== Plasmodium falciparum PF3D7_1420000, Splicing factor 3B subunit 4, putative ==

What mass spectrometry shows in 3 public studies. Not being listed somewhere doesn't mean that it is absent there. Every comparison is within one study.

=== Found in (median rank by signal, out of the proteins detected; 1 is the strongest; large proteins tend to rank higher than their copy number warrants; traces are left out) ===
cultured cells — no. 1900 of 3800 (2 studies)
asexual blood stage (Plasmodium falciparum with Homo sapiens) — no. 2300 of 5900 (1 study)
gametocytes — no. 2300 of 4300 (1 study)